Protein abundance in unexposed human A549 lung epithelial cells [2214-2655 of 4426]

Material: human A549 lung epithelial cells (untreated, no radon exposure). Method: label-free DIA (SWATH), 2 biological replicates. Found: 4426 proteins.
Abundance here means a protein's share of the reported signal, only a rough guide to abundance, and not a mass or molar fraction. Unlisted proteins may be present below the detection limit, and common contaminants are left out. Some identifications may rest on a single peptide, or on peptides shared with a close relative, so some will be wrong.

Rank,Gene,Protein name,Abundance (ppm),Detected in
2214,LAMA5,Laminin subunit alpha-5,61,2/2
2215,DNAJC10,DnaJ homolog subfamily C member 10,61,2/2
2216,MRPL14,Large ribosomal subunit protein uL14m,61,2/2
2217,LIG3,DNA ligase 3,61,2/2
2218,THOC2,THO complex subunit 2,61,2/2
2219,SLC1A4,Neutral amino acid transporter A,61,2/2
2220,ABI1,Abl interactor 1,61,2/2
2221,PPP1R14B,Protein phosphatase 1 regulatory subunit 14B,61,2/2
2222,STRA6,Receptor for retinol uptake STRA6,61,2/2
2223,SMAP,Small acidic protein,61,2/2
2224,DAG1,Dystroglycan 1,61,2/2
2225,BMS1,Ribosome biogenesis protein BMS1 homolog,61,2/2
2226,SUGT1,Protein SGT1 homolog,61,2/2
2227,AGFG1,Arf-GAP domain and FG repeat-containing protein 1,61,2/2
2228,NDRG1,Protein NDRG1,60,2/2
2229,ATP2C1,Calcium-transporting ATPase type 2C member 1,60,2/2
2230,RCN2,Reticulocalbin-2,60,2/2
2231,MRPL48,Large ribosomal subunit protein mL48,60,2/2
2232,RRM1,Ribonucleoside-diphosphate reductase large subunit,60,2/2
2233,MAPRE3,Microtubule-associated protein RP/EB family member 3,60,2/2
2234,SUSD2,Sushi domain-containing protein 2,60,2/2
2235,CYP51A1,Lanosterol 14-alpha demethylase,60,2/2
2236,NCAPH,Condensin complex subunit 2,60,2/2
2237,CDH1,Cadherin-1,60,2/2
2238,VPS13C,Intermembrane lipid transfer protein VPS13C,60,2/2
2239,TMEM30B/TMEM30A,Cell cycle control protein 50B,60,2/2
2240,DNM1L,Dynamin-1-like protein,60,2/2
2241,DRG2,Developmentally-regulated GTP-binding protein 2,60,2/2
2242,SPTLC2,Serine palmitoyltransferase 2,60,2/2
2243,CDK1,Cyclin-dependent kinase 1,60,2/2
2244,PUS1,Pseudouridylate synthase 1 homolog,60,2/2
2245,CWC27,Spliceosome-associated protein CWC27 homolog,60,2/2
2246,WDR75,WD repeat-containing protein 75,60,2/2
2247,DYNLL1/DYNLL2,"Dynein light chain 1, cytoplasmic",60,2/2
2248,RBM42,RNA-binding protein 42,60,2/2
2249,MYO1E,Unconventional myosin-Ie,60,2/2
2250,RGPD3/RGPD4,RanBP2-like and GRIP domain-containing protein 3,60,2/2
2251,SEC62,Translocation protein SEC62,60,2/2
2252,HERC4,Probable E3 ubiquitin-protein ligase HERC4,59,2/2
2253,GCDH,"Glutaryl-CoA dehydrogenase, mitochondrial",59,2/2
2254,STK24,Serine/threonine-protein kinase 24,59,2/2
2255,USP11,Ubiquitin carboxyl-terminal hydrolase 11,59,2/2
2256,ACTL6A,Actin-like protein 6A,59,2/2
2257,DNAJC11,DnaJ homolog subfamily C member 11,59,2/2
2258,GTF3C1,General transcription factor 3C polypeptide 1,59,2/2
2259,MRPS18C,Small ribosomal subunit protein bS18m,59,2/2
2260,RRP8,Ribosomal RNA-processing protein 8,59,2/2
2261,POLR1A,DNA-directed RNA polymerase I subunit RPA1,59,2/2
2262,MAN2B1,Lysosomal alpha-mannosidase,59,2/2
2263,ACSF3,"Malonate--CoA ligase ACSF3, mitochondrial",59,2/2
2264,DHRS7,Dehydrogenase/reductase SDR family member 7,59,2/2
2265,ADSL,Adenylosuccinate lyase,59,2/2
2266,IKBIP,Inhibitor of nuclear factor kappa-B kinase-interacting protein,59,2/2
2267,GSDMD,Gasdermin-D,59,2/2
2268,TTLL12,Tubulin--tyrosine ligase-like protein 12,59,2/2
2269,GBF1,Golgi-specific brefeldin A-resistance guanine nucleotide exchange factor 1,59,2/2
2270,PIN1,Peptidyl-prolyl cis-trans isomerase NIMA-interacting 1,59,2/2
2271,ABHD11,sn-1-specific diacylglycerol lipase ABHD11,59,2/2
2272,CNN2,Calponin-2,59,2/2
2273,EML2,Echinoderm microtubule-associated protein-like 2,59,2/2
2274,KYAT3,Kynurenine--oxoglutarate transaminase 3,59,2/2
2275,UBE2K,Ubiquitin-conjugating enzyme E2 K,59,2/2
2276,MRPL43,Large ribosomal subunit protein mL43,59,2/2
2277,NCBP1,Nuclear cap-binding protein subunit 1,59,2/2
2278,ECI2,Enoyl-CoA delta isomerase 2,59,2/2
2279,PUM1,Pumilio homolog 1,58,2/2
2280,LRRFIP1,Leucine-rich repeat flightless-interacting protein 1,58,2/2
2281,ITGB4,Integrin beta-4,58,2/2
2282,RPRD1B,Regulation of nuclear pre-mRNA domain-containing protein 1B,58,2/2
2283,LSG1,Large subunit GTPase 1 homolog,58,2/2
2284,SLC44A1,Choline transporter-like protein 1,58,2/2
2285,MPHOSPH10,U3 small nucleolar ribonucleoprotein protein MPP10,58,2/2
2286,DNAJB4,DnaJ homolog subfamily B member 4,58,2/2
2287,GALNT7,N-acetylgalactosaminyltransferase 7,58,2/2
2288,NUFIP2,FMR1-interacting protein NUFIP2,58,2/2
2289,PPP2R2A,Serine/threonine-protein phosphatase 2A 55 kDa regulatory subunit B alpha isoform,58,2/2
2290,NDUFAF5,"Arginine-hydroxylase NDUFAF5, mitochondrial",58,2/2
2291,SLK,STE20-like serine/threonine-protein kinase,58,2/2
2292,TMED1,Transmembrane emp24 domain-containing protein 1,58,2/2
2293,AP3M1,AP-3 complex subunit mu-1,58,2/2
2294,CHCHD6,MICOS complex subunit MIC25,58,2/2
2295,CAVIN2,Caveolae-associated protein 2,58,2/2
2296,CIAO1,Probable cytosolic iron-sulfur protein assembly protein CIAO1,58,2/2
2297,LGALS3,Galectin-3,58,2/2
2298,RING1/RNF2,E3 ubiquitin-protein ligase RING1,58,2/2
2299,MMAB,Corrinoid adenosyltransferase MMAB,58,2/2
2300,MMGT1,ER membrane protein complex subunit 5,58,2/2
2301,CUTC,Copper homeostasis protein cutC homolog,58,2/2
2302,PPP6C,Serine/threonine-protein phosphatase 6 catalytic subunit,58,2/2
2303,MIA3,Transport and Golgi organization protein 1 homolog,58,2/2
2304,METTL13,eEF1A lysine and N-terminal methyltransferase,58,2/2
2305,ARHGAP17,Rho GTPase-activating protein 17,58,2/2
2306,MTUS1,Microtubule-associated tumor suppressor 1,58,2/2
2307,ACADSB,"Short/branched chain specific acyl-CoA dehydrogenase, mitochondrial",58,2/2
2308,FXR2,RNA-binding protein FXR2,57,2/2
2309,WNK1,Serine/threonine-protein kinase WNK1,57,2/2
2310,AKAP12,A-kinase anchor protein 12,57,2/2
2311,YY1,Transcriptional repressor protein YY1,57,2/2
2312,OCIAD2,OCIA domain-containing protein 2,57,2/2
2313,SENP3,Sentrin-specific protease 3,57,2/2
2314,STARD3NL,STARD3 N-terminal-like protein,57,2/2
2315,NIF3L1,NIF3-like protein 1,57,2/2
2316,PFDN4,Prefoldin subunit 4,57,2/2
2317,SCO2,"Protein SCO2 homolog, mitochondrial",57,2/2
2318,RABAC1,Prenylated Rab acceptor protein 1,57,2/2
2319,SFXN4,Sideroflexin-4,57,2/2
2320,PMVK,Phosphomevalonate kinase,57,2/2
2321,PRCP,Lysosomal Pro-X carboxypeptidase,57,2/2
2322,TMEM214,Transmembrane protein 214,57,2/2
2323,GNE,Bifunctional UDP-N-acetylglucosamine 2-epimerase/N-acetylmannosamine kinase,57,2/2
2324,ORMDL2,ORM1-like protein 2,57,2/2
2325,GSK3A,Glycogen synthase kinase-3 alpha,57,2/2
2326,MPI,Mannose-6-phosphate isomerase,57,2/2
2327,DNAJB11,DnaJ homolog subfamily B member 11,57,2/2
2328,ATP5MJ,"ATP synthase F(0) complex subunit j, mitochondrial",57,2/2
2329,VKORC1,Vitamin K epoxide reductase complex subunit 1,57,2/2
2330,PURA,Transcriptional activator protein Pur-alpha,57,2/2
2331,PECR,Peroxisomal trans-2-enoyl-CoA reductase,57,2/2
2332,HS1BP3,HCLS1-binding protein 3,57,2/2
2333,THG1L,Probable tRNA(His) guanylyltransferase,57,2/2
2334,CDA,Cytidine deaminase,57,2/2
2335,GET4,Golgi to ER traffic protein 4 homolog,57,2/2
2336,WBP11,WW domain-binding protein 11,57,2/2
2337,HAGH,"Hydroxyacylglutathione hydrolase, mitochondrial",57,2/2
2338,GOLGB1,Golgin subfamily B member 1,57,2/2
2339,S100A3,Protein S100-A3,57,2/2
2340,EPS8,Epidermal growth factor receptor kinase substrate 8,57,2/2
2341,RMDN1,Regulator of microtubule dynamics protein 1,57,2/2
2342,MTIF2,"Translation initiation factor IF-2, mitochondrial",57,2/2
2343,SKIC2,Superkiller complex protein 2,57,2/2
2344,DCTN4,Dynactin subunit 4,56,2/2
2345,SEH1L,Nucleoporin SEH1,56,2/2
2346,PDCD10,Programmed cell death protein 10,56,2/2
2347,ERAL1,"GTPase Era, mitochondrial",56,2/2
2348,CDC42BPB,Serine/threonine-protein kinase MRCK beta,56,2/2
2349,GLA,Alpha-galactosidase A,56,2/2
2350,POGZ,Pogo transposable element with ZNF domain,56,2/2
2351,NAE1,NEDD8-activating enzyme E1 regulatory subunit,56,2/2
2352,CLU,Clusterin,56,2/2
2353,JPT1,Jupiter microtubule associated homolog 1,56,2/2
2354,NT5DC1,5'-nucleotidase domain-containing protein 1,56,2/2
2355,RFT1,Man(5)GlcNAc(2)-PP-dolichol translocation protein RFT1,56,2/2
2356,ENY2,Transcription and mRNA export factor ENY2,56,2/2
2357,ZC3H4,Zinc finger CCCH domain-containing protein 4,56,2/2
2358,MUC5AC,Mucin-5AC,56,2/2
2359,CDC73,Parafibromin,56,2/2
2360,TFAM,"Transcription factor A, mitochondrial",56,2/2
2361,PDLIM7,PDZ and LIM domain protein 7,56,2/2
2362,TP53RK,EKC/KEOPS complex subunit TP53RK,56,2/2
2363,PCBP3,Poly(rC)-binding protein 3,56,2/2
2364,GLRX5,"Glutaredoxin-related protein 5, mitochondrial",56,2/2
2365,MTHFS,5-formyltetrahydrofolate cyclo-ligase,56,2/2
2366,CARS2,"Probable cysteine--tRNA ligase, mitochondrial",56,2/2
2367,KIF2A,Kinesin-like protein KIF2A,56,2/2
2368,UBQLN2,Ubiquilin-2,56,2/2
2369,ALG2,"Alpha-1,3/1,6-mannosyltransferase ALG2",56,2/2
2370,ZCCHC8,Zinc finger CCHC domain-containing protein 8,56,2/2
2371,GOLGA5,Golgin subfamily A member 5,56,2/2
2372,GTF3C4,General transcription factor 3C polypeptide 4,56,2/2
2373,GNPNAT1,Glucosamine 6-phosphate N-acetyltransferase,55,2/2
2374,CPPED1,Serine/threonine-protein phosphatase CPPED1,55,2/2
2375,AAGAB,Alpha- and gamma-adaptin-binding protein p34,55,2/2
2376,NDUFAF7,"Protein arginine methyltransferase NDUFAF7, mitochondrial",55,2/2
2377,GRSF1,G-rich sequence factor 1,55,2/2
2378,MPRIP,Myosin phosphatase Rho-interacting protein,55,2/2
2379,UBE2N,Ubiquitin-conjugating enzyme E2 N,55,2/2
2380,SEC23B,Protein transport protein Sec23B,55,2/2
2381,GIGYF2,GRB10-interacting GYF protein 2,55,2/2
2382,DNAJC8,DnaJ homolog subfamily C member 8,55,2/2
2383,LANCL1,Glutathione S-transferase LANCL1,55,2/2
2384,NOP14,Nucleolar protein 14,55,2/2
2385,HAX1,HCLS1-associated protein X-1,55,2/2
2386,ZPR1,Zinc finger protein ZPR1,55,2/2
2387,COPS6,COP9 signalosome complex subunit 6,55,2/2
2388,MTOR,Serine/threonine-protein kinase mTOR,55,2/2
2389,NDRG3,Protein NDRG3,55,2/2
2390,DPY30,Protein dpy-30 homolog,55,2/2
2391,ZNF326,DBIRD complex subunit ZNF326,55,2/2
2392,TSG101,Tumor susceptibility gene 101 protein,55,2/2
2393,TBCE,Tubulin-specific chaperone E,55,2/2
2394,ATP5IF1,"ATPase inhibitor, mitochondrial",55,2/2
2395,KDSR,3-ketodihydrosphingosine reductase,55,2/2
2396,SRXN1,Sulfiredoxin-1,55,2/2
2397,POP4,Ribonuclease P protein subunit p29,55,2/2
2398,FUS,RNA-binding protein FUS,55,2/2
2399,TBCD,Tubulin-specific chaperone D,55,2/2
2400,CDH2,Cadherin-2,55,2/2
2401,LLGL1,Lethal(2) giant larvae protein homolog 1,54,2/2
2402,BRK1,Protein BRICK1,54,2/2
2403,CPSF2,Cleavage and polyadenylation specificity factor subunit 2,54,2/2
2404,KAT7,Histone acetyltransferase KAT7,54,2/2
2405,ABCB7,"Iron-sulfur clusters transporter ABCB7, mitochondrial",54,2/2
2406,SLC25A4,ADP/ATP translocase 1,54,2/2
2407,PHIP/BRWD1,PH-interacting protein,54,2/2
2408,APOOL,MICOS complex subunit MIC27,54,2/2
2409,MTCH1,Mitochondrial carrier homolog 1,54,2/2
2410,EXOC4,Exocyst complex component 4,54,2/2
2411,EXOSC7,Exosome complex component RRP42,54,2/2
2412,TSEN34,tRNA-splicing endonuclease subunit Sen34,54,2/2
2413,TOR4A,Torsin-4A,54,2/2
2414,NUP50,Nuclear pore complex protein Nup50,54,2/2
2415,CLUH,Clustered mitochondria protein homolog,54,2/2
2416,GADD45GIP1,Large ribosomal subunit protein mL64,54,2/2
2417,CALM1/CALM2/CALM3,Calmodulin-1,54,2/2
2418,TECR,Very-long-chain enoyl-CoA reductase,54,2/2
2419,MRPL24,Large ribosomal subunit protein uL24m,54,2/2
2420,USP15,Ubiquitin carboxyl-terminal hydrolase 15,54,2/2
2421,RBMS2,"RNA-binding motif, single-stranded-interacting protein 2",54,2/2
2422,GTF3C3,General transcription factor 3C polypeptide 3,54,2/2
2423,OAS3,2'-5'-oligoadenylate synthase 3,54,2/2
2424,POP7,Ribonuclease P protein subunit p20,54,2/2
2425,GATC,"Glutamyl-tRNA(Gln) amidotransferase subunit C, mitochondrial",54,2/2
2426,NFU1,"NFU1 iron-sulfur cluster scaffold homolog, mitochondrial",53,2/2
2427,SHC1/SHC4,SHC-transforming protein 1,53,2/2
2428,FAM50A/FAM50B,Protein FAM50A,53,2/2
2429,SLX9,Ribosome biogenesis protein SLX9 homolog,53,2/2
2430,PCCB,"Propionyl-CoA carboxylase beta chain, mitochondrial",53,2/2
2431,MRPL27,Large ribosomal subunit protein bL27m,53,2/2
2432,CLN6,Ceroid-lipofuscinosis neuronal protein 6,53,2/2
2433,GRN,Progranulin,53,2/2
2434,RAP2A/RAP2B/RAP2C,Ras-related protein Rap-2a,53,2/2
2435,RABL6,Rab-like protein 6,53,2/2
2436,SOAT1,Sterol O-acyltransferase 1,53,2/2
2437,TIMM10B,Mitochondrial import inner membrane translocase subunit Tim10 B,53,2/2
2438,GALK2,N-acetylgalactosamine kinase,53,2/2
2439,GOPC,Golgi-associated PDZ and coiled-coil motif-containing protein,53,2/2
2440,GMPPB,Mannose-1-phosphate guanylyltransferase catalytic subunit beta,53,2/2
2441,TMED4,Transmembrane emp24 domain-containing protein 4,53,2/2
2442,GNL3L,Guanine nucleotide-binding protein-like 3-like protein,53,2/2
2443,THBD,Thrombomodulin,53,2/2
2444,CTBP1,C-terminal-binding protein 1,53,2/2
2445,FAM98C,Protein FAM98C,53,2/2
2446,EHBP1,EH domain-binding protein 1,53,2/2
2447,LIG1,DNA ligase 1,53,2/2
2448,L2HGDH,"L-2-hydroxyglutarate dehydrogenase, mitochondrial",53,2/2
2449,DNAAF10,Dynein axonemal assembly factor 10,53,2/2
2450,HDAC1,Histone deacetylase 1,53,2/2
2451,RIOX1,Ribosomal oxygenase 1,53,2/2
2452,NEO1,Neogenin,53,2/2
2453,NAGK,N-acetyl-D-glucosamine kinase,53,2/2
2454,MACROD1,ADP-ribose glycohydrolase MACROD1,52,2/2
2455,IWS1,Protein IWS1 homolog,52,2/2
2456,ARMC10,Armadillo repeat-containing protein 10,52,2/2
2457,NOL3,Nucleolar protein 3,52,2/2
2458,PARVB/PARVA,Beta-parvin,52,2/2
2459,EHHADH,Peroxisomal bifunctional enzyme,52,2/2
2460,CDK11B/CDK11A,Cyclin-dependent kinase 11B,52,2/2
2461,SMARCB1,SWI/SNF-related matrix-associated actin-dependent regulator of chromatin subfamily B member 1,52,2/2
2462,POLD2,DNA polymerase delta subunit 2,52,2/2
2463,PTRH1,Peptidyl-tRNA hydrolase,52,2/2
2464,GSTZ1,Maleylacetoacetate isomerase,52,2/2
2465,CCDC51,Mitochondrial potassium channel,52,2/2
2466,RHOT1,Mitochondrial Rho GTPase 1,52,2/2
2467,MACF1,"Microtubule-actin cross-linking factor 1, isoforms 1/2/3/4/5",52,2/2
2468,TRIM25,E3 ubiquitin/ISG15 ligase TRIM25,52,2/2
2469,RAB9A/RAB9B,Ras-related protein Rab-9A,52,2/2
2470,UROD,Uroporphyrinogen decarboxylase,52,2/2
2471,RPP40,Ribonuclease P protein subunit p40,52,2/2
2472,NDC1,Nucleoporin NDC1,52,2/2
2473,TNFAIP2,Tumor necrosis factor alpha-induced protein 2,52,2/2
2474,PALS1,Protein PALS1,52,2/2
2475,ADA,Adenosine deaminase,52,2/2
2476,ARHGEF2,Rho guanine nucleotide exchange factor 2,52,2/2
2477,GOLM2,Protein GOLM2,52,2/2
2478,TMTC3,Protein O-mannosyl-transferase TMTC3,52,2/2
2479,TOM1L1,TOM1-like protein 1,52,2/2
2480,APOBEC3C,DNA dC->dU-editing enzyme APOBEC-3C,52,2/2
2481,MRPS30,Large ribosomal subunit protein mL65,52,2/2
2482,CSNK1A1/CSNK1A1L,Casein kinase I isoform alpha,52,2/2
2483,KGD4,Alpha-ketoglutarate dehydrogenase component 4,52,2/2
2484,RIDA,2-iminobutanoate/2-iminopropanoate deaminase,52,2/2
2485,MRPS27,Small ribosomal subunit protein mS27,52,2/2
2486,CNN3,Calponin-3,52,2/2
2487,TOM1L2,TOM1-like protein 2,52,2/2
2488,CLIP1,CAP-Gly domain-containing linker protein 1,52,2/2
2489,PTGFRN,Prostaglandin F2 receptor negative regulator,51,2/2
2490,NRDC,Nardilysin,51,2/2
2491,BPHL,Serine hydrolase BPHL,51,2/2
2492,CA9,Carbonic anhydrase 9,51,2/2
2493,MECP2,Methyl-CpG-binding protein 2,51,2/2
2494,PCCA,"Propionyl-CoA carboxylase alpha chain, mitochondrial",51,2/2
2495,SMARCD2,SWI/SNF-related matrix-associated actin-dependent regulator of chromatin subfamily D member 2,51,2/2
2496,WASF2,Actin-binding protein WASF2,51,2/2
2497,MEMO1,Protein MEMO1,51,2/2
2498,CHTOP,Chromatin target of PRMT1 protein,51,2/2
2499,CBLL1,E3 ubiquitin-protein ligase Hakai,51,2/2
2500,CHMP3,Charged multivesicular body protein 3,51,2/2
2501,ENDOG,"Endonuclease G, mitochondrial",51,2/2
2502,TOM1,Target of Myb1 membrane trafficking protein,51,2/2
2503,HEBP1,Heme-binding protein 1,51,2/2
2504,LHPP,Phospholysine phosphohistidine inorganic pyrophosphate phosphatase,51,2/2
2505,USP8,Ubiquitin carboxyl-terminal hydrolase 8,51,2/2
2506,DEGS1,Sphingolipid delta(4)-desaturase DES1,51,2/2
2507,CANT1,Soluble calcium-activated nucleotidase 1,51,2/2
2508,AKAP13,A-kinase anchor protein 13,51,2/2
2509,MRM1,"rRNA methyltransferase 1, mitochondrial",51,2/2
2510,NDUFB7,NADH dehydrogenase [ubiquinone] 1 beta subcomplex subunit 7,51,2/2
2511,PLSCR1,Phospholipid scramblase 1,51,2/2
2512,PPP1R8,Nuclear inhibitor of protein phosphatase 1,51,2/2
2513,SPG21,Maspardin,51,2/2
2514,EXOSC4,Exosome complex component RRP41,51,2/2
2515,ZNF706,Zinc finger protein 706,51,2/2
2516,ZNF622,Cytoplasmic 60S subunit biogenesis factor ZNF622,51,2/2
2517,NSUN5,28S rRNA (cytosine-C(5))-methyltransferase,51,2/2
2518,CDK5RAP3,CDK5 regulatory subunit-associated protein 3,51,2/2
2519,PPP6R3,Serine/threonine-protein phosphatase 6 regulatory subunit 3,51,1/2
2520,SKIC8,Superkiller complex protein 8,51,2/2
2521,NCOR2,Nuclear receptor corepressor 2,51,2/2
2522,PRPS1L1,Ribose-phosphate pyrophosphokinase 3,51,2/2
2523,MYO6,Unconventional myosin-VI,51,2/2
2524,RNF7,RING-box protein 2,51,2/2
2525,HGH1,Protein HGH1 homolog,51,2/2
2526,BAIAP2L1,BAR/IMD domain-containing adapter protein 2-like 1,51,2/2
2527,MTPN,Myotrophin,51,2/2
2528,MIA2,Melanoma inhibitory activity protein 2,51,2/2
2529,SLC4A2,Anion exchange protein 2,51,2/2
2530,TFPI,Tissue factor pathway inhibitor,50,2/2
2531,TAF9/TAF9B,Transcription initiation factor TFIID subunit 9,50,2/2
2532,FMNL3/FMNL2,Formin-like protein 3,50,2/2
2533,PLGRKT,Plasminogen receptor (KT),50,2/2
2534,TRIP12,E3 ubiquitin-protein ligase TRIP12,50,2/2
2535,MCAT,"Malonyl-CoA-acyl carrier protein transacylase, mitochondrial",50,2/2
2536,CHCHD1,Small ribosomal subunit protein mS37,50,2/2
2537,CISD3,"CDGSH iron-sulfur domain-containing protein 3, mitochondrial",50,2/2
2538,RBM15,RNA-binding protein 15,50,2/2
2539,ELMOD2,ELMO domain-containing protein 2,50,2/2
2540,IBA57,"Iron-sulfur cluster assembly factor IBA57, mitochondrial",50,2/2
2541,MGME1,Mitochondrial genome maintenance exonuclease 1,50,2/2
2542,TUBA8,Tubulin alpha-8 chain,50,2/2
2543,EIF1/EIF1B,Eukaryotic translation initiation factor 1,50,2/2
2544,CD55,Complement decay-accelerating factor,50,2/2
2545,DPM3,Dolichol-phosphate mannosyltransferase subunit 3,50,2/2
2546,EIF3J,Eukaryotic translation initiation factor 3 subunit J,50,2/2
2547,ATP6V1C1,V-type proton ATPase subunit C 1,50,2/2
2548,MIPEP,Mitochondrial intermediate peptidase,50,2/2
2549,TMEM126A,Transmembrane protein 126A,50,2/2
2550,EXOC5,Exocyst complex component 5,50,2/2
2551,THOC5,THO complex subunit 5,50,2/2
2552,NXF1,Nuclear RNA export factor 1,50,2/2
2553,EIF2B4,Translation initiation factor eIF2B subunit delta,50,2/2
2554,CDH17,Cadherin-17,50,2/2
2555,PSEN1/PSEN2,Presenilin-1,50,2/2
2556,LRRC40,Leucine-rich repeat-containing protein 40,50,2/2
2557,PTPN23,Tyrosine-protein phosphatase non-receptor type 23,50,2/2
2558,PNPLA6,Patatin-like phospholipase domain-containing protein 6,50,2/2
2559,CUL4A/CUL4B,Cullin-4A,50,2/2
2560,SLC25A22,Mitochondrial glutamate carrier 1,50,2/2
2561,LMF2,Lipase maturation factor 2,50,2/2
2562,TPP2,Tripeptidyl-peptidase 2,50,2/2
2563,EIF2B3,Translation initiation factor eIF2B subunit gamma,50,2/2
2564,PRKAA1,5'-AMP-activated protein kinase catalytic subunit alpha-1,50,2/2
2565,SLC4A1AP,Kanadaptin,50,2/2
2566,VARS2,"Valine--tRNA ligase, mitochondrial",50,2/2
2567,PARD3,Partitioning defective 3 homolog,50,2/2
2568,DHX36,ATP-dependent DNA/RNA helicase DHX36,50,2/2
2569,MDP1,Magnesium-dependent phosphatase 1,49,2/2
2570,PPOX,Protoporphyrinogen oxidase,49,2/2
2571,ELP1,Elongator complex protein 1,49,2/2
2572,LAMTOR3,Ragulator complex protein LAMTOR3,49,2/2
2573,MRPL51,Large ribosomal subunit protein mL51,49,2/2
2574,ACAD10,Acyl-CoA dehydrogenase family member 10,49,2/2
2575,PDPR,"Pyruvate dehydrogenase phosphatase regulatory subunit, mitochondrial",49,2/2
2576,PNKP,Bifunctional polynucleotide phosphatase/kinase,49,2/2
2577,DOCK5,Dedicator of cytokinesis protein 5,49,2/2
2578,CALD1,Caldesmon,49,2/2
2579,MUL1,Mitochondrial ubiquitin ligase activator of NFKB 1,49,2/2
2580,CASK,Peripheral plasma membrane protein CASK,49,2/2
2581,CUL3,Cullin-3,49,2/2
2582,POLR2I,DNA-directed RNA polymerase II subunit RPB9,49,2/2
2583,TRIM16/TRIM16L,Tripartite motif-containing protein 16,49,2/2
2584,POLRMT,"DNA-directed RNA polymerase, mitochondrial",49,2/2
2585,HACL1,2-hydroxyacyl-CoA lyase 1,49,2/2
2586,LARP4,La-related protein 4,49,2/2
2587,BOLA1,BolA-like protein 1,49,2/2
2588,PKN2,Serine/threonine-protein kinase N2,49,2/2
2589,FASTKD2,"FAST kinase domain-containing protein 2, mitochondrial",49,2/2
2590,MRPL9,Large ribosomal subunit protein bL9m,49,2/2
2591,DPY19L1,Protein C-mannosyl-transferase DPY19L1,49,2/2
2592,SMARCA2/SMARCA4,SWI/SNF-related matrix-associated actin-dependent regulator of chromatin subfamily A member 2,49,2/2
2593,HSCB,Iron-sulfur cluster co-chaperone protein HscB,49,2/2
2594,RAI14,Ankycorbin,49,2/2
2595,PRP4K,Serine/threonine-protein kinase PRP4 homolog,49,2/2
2596,ATP1B3,Sodium/potassium-transporting ATPase subunit beta-3,49,2/2
2597,ABLIM1,Actin-binding LIM protein 1,49,2/2
2598,CLNS1A,Methylosome subunit pICln,49,2/2
2599,NDUFS5,NADH dehydrogenase [ubiquinone] iron-sulfur protein 5,49,2/2
2600,UNC119B/UNC119,Protein unc-119 homolog B,49,2/2
2601,RFC4,Replication factor C subunit 4,49,2/2
2602,PAK1IP1,p21-activated protein kinase-interacting protein 1,49,2/2
2603,ADO,2-aminoethanethiol dioxygenase,49,2/2
2604,NPEPL1,Probable aminopeptidase NPEPL1,49,2/2
2605,OGA,Protein O-GlcNAcase,49,2/2
2606,GGACT,Gamma-glutamylaminecyclotransferase,49,2/2
2607,GTF3C5,General transcription factor 3C polypeptide 5,48,2/2
2608,NACA4P,Putative nascent polypeptide-associated complex subunit alpha-like protein,48,2/2
2609,ACSL4,Long-chain-fatty-acid--CoA ligase 4,48,2/2
2610,STAM,Signal transducing adapter molecule 1,48,2/2
2611,STX8,Syntaxin-8,48,2/2
2612,SLC38A2,Sodium-coupled neutral amino acid symporter 2,48,2/2
2613,C8orf33,UPF0488 protein C8orf33,48,2/2
2614,DHCR24,Delta(24)-sterol reductase,48,2/2
2615,MLF2,Myeloid leukemia factor 2,48,2/2
2616,LXN,Latexin,48,2/2
2617,LRP1,Prolow-density lipoprotein receptor-related protein 1,48,2/2
2618,DHRS3,Short-chain dehydrogenase/reductase 3,48,2/2
2619,ISCU,Iron-sulfur cluster assembly enzyme ISCU,48,2/2
2620,PTPRJ,Receptor-type tyrosine-protein phosphatase eta,48,2/2
2621,PIN4,Peptidyl-prolyl cis-trans isomerase NIMA-interacting 4,48,2/2
2622,PPP2R5D,Serine/threonine-protein phosphatase 2A 56 kDa regulatory subunit delta isoform,48,2/2
2623,ERLEC1,Endoplasmic reticulum lectin 1,48,2/2
2624,ENAH,Protein enabled homolog,48,2/2
2625,SERPINB9,Serpin B9,48,2/2
2626,LNPEP,Leucyl-cystinyl aminopeptidase,48,2/2
2627,LARP7,La-related protein 7,48,2/2
2628,AAK1,AP2-associated protein kinase 1,48,2/2
2629,PPIL3,Peptidyl-prolyl cis-trans isomerase-like 3,48,2/2
2630,TK1,"Thymidine kinase, cytosolic",48,2/2
2631,FN3KRP,Ketosamine-3-kinase,48,2/2
2632,RRAGB/RRAGA,Ras-related GTP-binding protein B,48,2/2
2633,MRPS18A,Large ribosomal subunit protein mL66,48,2/2
2634,RCL1,RNA 3'-terminal phosphate cyclase-like protein,48,2/2
2635,RAB3GAP2,Rab3 GTPase-activating protein non-catalytic subunit,48,2/2
2636,YARS2,"Tyrosine--tRNA ligase, mitochondrial",47,2/2
2637,PAPPA,Pappalysin-1,47,2/2
2638,BCAS2,Pre-mRNA-splicing factor SPF27,47,2/2
2639,TRADD,Tumor necrosis factor receptor type 1-associated DEATH domain protein,47,2/2
2640,PDCD4,Programmed cell death protein 4,47,2/2
2641,AKR1E2,"1,5-anhydro-D-fructose reductase",47,2/2
2642,NUP107,Nuclear pore complex protein Nup107,47,2/2
2643,DNAAF5,Dynein axonemal assembly factor 5,47,2/2
2644,TUBGCP2,Gamma-tubulin complex component 2,47,2/2
2645,LPCAT1,Lysophosphatidylcholine acyltransferase 1,47,2/2
2646,ARSB,Arylsulfatase B,47,2/2
2647,PRPSAP1,Phosphoribosyl pyrophosphate synthase-associated protein 1,47,2/2
2648,EXOSC9,Exosome complex component RRP45,47,2/2
2649,MYO15B,Unconventional myosin-XVB,47,2/2
2650,UTP15,U3 small nucleolar RNA-associated protein 15 homolog,47,2/2
2651,NUP85,Nuclear pore complex protein Nup85,47,2/2
2652,NCBP3,Nuclear cap-binding protein subunit 3,47,2/2
2653,ADNP,Activity-dependent neuroprotector homeobox protein,47,2/2
2654,TM9SF1,Transmembrane 9 superfamily member 1,47,2/2
2655,NOSIP,Nitric oxide synthase-interacting protein,47,2/2